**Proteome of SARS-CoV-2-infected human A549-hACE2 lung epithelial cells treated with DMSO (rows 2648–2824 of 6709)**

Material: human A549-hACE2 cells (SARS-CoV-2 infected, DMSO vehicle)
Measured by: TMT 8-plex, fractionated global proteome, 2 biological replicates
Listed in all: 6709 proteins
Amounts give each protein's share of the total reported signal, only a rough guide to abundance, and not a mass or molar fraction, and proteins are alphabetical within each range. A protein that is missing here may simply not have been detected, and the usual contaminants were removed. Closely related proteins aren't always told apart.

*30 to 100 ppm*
AAGAB (Alpha- and gamma-adaptin-binding protein p34)
ABHD11 (sn-1-specific diacylglycerol lipase ABHD11)
ABRAXAS2 (BRISC complex subunit Abraxas 2)
ADPGK (ADP-dependent glucokinase)
AIFM2 (Ferroptosis suppressor protein 1)
ALDH6A1 (Methylmalonate-semialdehyde/malonate-semialdehyde dehydrogenase [acylating], mitochondrial)
AMPD2 (AMP deaminase 2)
APIP (Methylthioribulose-1-phosphate dehydratase)
APLP2 (Amyloid beta precursor like protein 2)
APOL2 (Apolipoprotein L2)
APTX (Aprataxin)
ARID4B (AT-rich interactive domain-containing protein 4B)
ARRB1 (Beta-arrestin-1)
ASPSCR1 (Tether containing UBX domain for GLUT4)
ATP2C1 (Calcium-transporting ATPase type 2C member 1)
ATRN (Attractin)
C8orf82 (UPF0598 protein C8orf82)
CARM1 (Histone-arginine methyltransferase CARM1)
CCDC91 (Coiled-coil domain-containing protein 91)
CDK2 (Cyclin-dependent kinase 2)
CGGBP1 (CGG triplet repeat-binding protein 1)
CHAF1A (Chromatin assembly factor 1 subunit A)
CMTR1 (Cap-specific mRNA (nucleoside-2'-O-)-methyltransferase 1)
COG1 (Conserved oligomeric Golgi complex subunit 1)
COG4 (Conserved oligomeric Golgi complex subunit 4)
COMMD4 (COMM domain-containing protein 4)
COPS7B (COP9 signalosome complex subunit 7b)
COX5B (Cytochrome c oxidase subunit 5B, mitochondrial)
COX7A2L (Cytochrome c oxidase subunit 7A2-like, mitochondrial)
CRAT (Carnitine O-acetyltransferase)
CREBBP (CREB-binding protein)
CRKL (Crk-like protein)
CWC22 (Pre-mRNA-splicing factor CWC22 homolog)
DCK (Deoxycytidine kinase)
DDX10 (Probable ATP-dependent RNA helicase DDX10)
DHCR24 (Delta(24)-sterol reductase)
DNAJB12 (DnaJ homolog subfamily B member 12)
DTX3L (E3 ubiquitin-protein ligase DTX3L)
DUS2 (tRNA-dihydrouridine(20) synthase [NAD(P)+]-like)
EIF2B2 (Translation initiation factor eIF2B subunit beta)
EIF2B5 (Translation initiation factor eIF2B subunit epsilon)
ELOA (Elongin-A)
ENOPH1 (Enolase-phosphatase E1)
EXOSC1 (Exosome complex component CSL4)
EXOSC2 (Exosome complex component RRP4)
FAH (Fumarylacetoacetase)
FAM98C (Protein FAM98C)
FLRT3 (Leucine-rich repeat transmembrane protein FLRT3)
FMR1 (Fragile X messenger ribonucleoprotein 1)
GATAD2B (Transcriptional repressor p66-beta)
GLRX (Glutaredoxin-1)
GNPNAT1 (Glucosamine 6-phosphate N-acetyltransferase)
GOLIM4 (Golgi integral membrane protein 4)
GPAA1 (GPI-anchor transamidase component GPAA1)
GSDME (Gasdermin-E)
GTF2B (Transcription initiation factor IIB)
GTF2E1 (General transcription factor IIE subunit 1)
HIRIP3 (HIRA-interacting protein 3)
HSP90AB2P (Putative heat shock protein HSP 90-beta 2)
IAH1 (Isoamyl acetate-hydrolyzing esterase 1 homolog)
IFT74 (Intraflagellar transport protein 74 homolog)
IQGAP2 (Ras GTPase-activating-like protein IQGAP2)
ITPRIP (Inositol 1,4,5-trisphosphate receptor-interacting protein)
ITSN1 (Intersectin-1)
KNOP1 (Lysine-rich nucleolar protein 1)
LIN7C (Protein lin-7 homolog C)
LPGAT1 (Acyl-CoA:lysophosphatidylglycerol acyltransferase 1)
LYAR (Cell growth-regulating nucleolar protein)
MAK16 (Protein MAK16 homolog)
MAP2K3 (Dual specificity mitogen-activated protein kinase kinase 3)
MAP4K5 (Mitogen-activated protein kinase kinase kinase kinase 5)
MARK2 (Serine/threonine-protein kinase MARK2)
MED1 (Mediator of RNA polymerase II transcription subunit 1)
MICU2 (Calcium uptake protein 2, mitochondrial)
MLH1 (DNA mismatch repair protein Mlh1)
MORF4L1 (Mortality factor 4-like protein 1)
MOSPD2 (Motile sperm domain-containing protein 2)
MRPL40 (Large ribosomal subunit protein mL40)
MRPL48 (Large ribosomal subunit protein mL48)
MRPS34 (Small ribosomal subunit protein mS34)
MRPS35 (Small ribosomal subunit protein mS35)
MRPS6 (Small ribosomal subunit protein bS6m)
MSTO1 (Protein misato homolog 1)
MYDGF (Myeloid-derived growth factor)
NDUFA2 (NADH dehydrogenase [ubiquinone] 1 alpha subcomplex subunit 2)
NDUFB11 (NADH dehydrogenase [ubiquinone] 1 beta subcomplex subunit 11, mitochondrial)
NEPRO (Nucleolus and neural progenitor protein)
NFX1 (Transcriptional repressor NF-X1)
NIPBL (Nipped-B-like protein)
NOB1 (RNA-binding protein NOB1)
NOL7 (U3 small nucleolar RNA-associated protein NOL7)
NOP53 (Ribosome biogenesis protein NOP53)
NOP9 (Nucleolar protein 9)
NPM3 (Nucleoplasmin-3)
NRCAM (Neuronal cell adhesion molecule)
NUP35 (Nucleoporin NUP35)
NXN (Nucleoredoxin)
ORC5 (Origin recognition complex subunit 5)
PALS1 (Protein PALS1)
PANK4 (4'-phosphopantetheine phosphatase)
PCYT2 (Ethanolamine-phosphate cytidylyltransferase)
PDCL3 (Phosducin-like protein 3)
PDPR (Pyruvate dehydrogenase phosphatase regulatory subunit, mitochondrial)
PELP1 (Proline-, glutamic acid- and leucine-rich protein 1)
PHAX (Phosphorylated adapter RNA export protein)
PLK1 (Serine/threonine-protein kinase PLK1)
POLR2G (DNA-directed RNA polymerase II subunit RPB7)
POLR2H (DNA-directed RNA polymerases I, II, and III subunit RPABC3)
PPAT (Amidophosphoribosyltransferase)
PPIL4 (Peptidyl-prolyl cis-trans isomerase-like 4)
PPP1CA (Serine/threonine-protein phosphatase PP1-alpha catalytic subunit)
PPP1R13L (RelA-associated inhibitor)
PPP4C (Serine/threonine-protein phosphatase 4 catalytic subunit)
PRKACA (cAMP-dependent protein kinase catalytic subunit alpha)
PRKAG1 (5'-AMP-activated protein kinase subunit gamma-1)
PROCR (Endothelial protein C receptor)
PVR (Poliovirus receptor)
RAB35 (Ras-related protein Rab-35)
RAB4A (Ras-related protein Rab-4A)
RAB9A (Ras-related protein Rab-9A)
RASA1 (Ras GTPase-activating protein 1)
RCL1 (RNA 3'-terminal phosphate cyclase-like protein)
RDH11 (Retinol dehydrogenase 11)
RDH14 (Retinol dehydrogenase 14)
RIMOC1 (RAB7A-interacting MON1-CCZ1 complex subunit 1)
RNF14 (E3 ubiquitin-protein ligase RNF14)
RP2 (Protein XRP2)
RPF2 (Ribosome production factor 2 homolog)
RPL38 (Large ribosomal subunit protein eL38)
RRP8 (Ribosomal RNA-processing protein 8)
RUSF1 (RUS family member 1)
SCO1 (Protein SCO1 homolog, mitochondrial)
SHANK2 (SH3 and multiple ankyrin repeat domains protein 2)
SLC39A10 (Zinc transporter ZIP10)
SMARCAD1 (SWI/SNF-related matrix-associated actin-dependent regulator of chromatin subfamily A containing DEAD/H box 1)
SNAP29 (Synaptosomal-associated protein 29)
SNRPD3 (Small nuclear ribonucleoprotein Sm D3)
STX18 (Syntaxin-18)
STX5 (Syntaxin-5)
SULT1A1/SULT1A2 (Sulfotransferase 1A1)
SURF4 (Surfeit locus protein 4)
SURF6 (Surfeit locus protein 6)
SYNM (Synemin)
TAF15 (TATA-binding protein-associated factor 2N)
TAOK3 (Serine/threonine-protein kinase TAO3)
TBC1D13 (TBC1 domain family member 13)
TEX10 (Testis-expressed protein 10)
TFB2M (Dimethyladenosine transferase 2, mitochondrial)
TFIP11 (Tuftelin-interacting protein 11)
THOC3 (THO complex subunit 3)
THOC5 (THO complex subunit 5)
THOC6 (THO complex subunit 6)
THSD7A (Thrombospondin type-1 domain-containing protein 7A)
TIMM10 (Mitochondrial import inner membrane translocase subunit Tim10)
TOR1AIP2 (Torsin-1A-interacting protein 2)
TP53RK (EKC/KEOPS complex subunit TP53RK)
TPMT (Thiopurine S-methyltransferase)
TRIM33 (E3 ubiquitin-protein ligase TRIM33)
TRUB1 (Pseudouridylate synthase TRUB1)
TSG101 (Tumor susceptibility gene 101 protein)
TXNDC12 (Thioredoxin domain-containing protein 12)
UBASH3B (Ubiquitin-associated and SH3 domain-containing protein B)
UPF2 (Regulator of nonsense transcripts 2)
USP3 (Ubiquitin carboxyl-terminal hydrolase 3)
USP34 (Ubiquitin carboxyl-terminal hydrolase 34)
WDR36 (WD repeat-containing protein 36)
WDR82 (WD repeat-containing protein 82)
XPO4 (Exportin-4)
XRCC4 (DNA repair protein XRCC4)
YARS2 (Tyrosine--tRNA ligase, mitochondrial)
YY1 (Transcriptional repressor protein YY1)
ZC2HC1A (Zinc finger C2HC domain-containing protein 1A)
ZC3H4 (Zinc finger CCCH domain-containing protein 4)
ZCCHC8 (Zinc finger CCHC domain-containing protein 8)
ZMYND8 (MYND-type zinc finger-containing chromatin reader ZMYND8)
ZNF207 (BUB3-interacting and GLEBS motif-containing protein ZNF207)
ZNRD2 (Protein ZNRD2)